## Gallus gallus NUCKS1 Uncharacterized protein [A0A8V1A6V5]

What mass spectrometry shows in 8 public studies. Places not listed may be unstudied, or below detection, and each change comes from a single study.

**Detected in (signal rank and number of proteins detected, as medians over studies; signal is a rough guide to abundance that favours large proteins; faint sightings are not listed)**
midbrain; no. 750 of 5800 (1 study)
embryonic fibroblasts; no. 840 of 2300 (1 study)
brain; no. 1700 of 6300 (1 study)
skeletal muscle; no. 710 of 1000 (1 study)
liver; no. 1400 of 3300 (2 studies, 560 to 2300)
DT40 cells; no. 3100 of 6100 (1 study)
bursa of Fabricius (Gallus gallus with Reticuloendotheliosis virus); no. 3500 of 5600 (1 study)

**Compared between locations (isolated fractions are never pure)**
Gallus gallus embryo cells | migrasomes (collagen) vs cell body | 1.7× lower (n=3)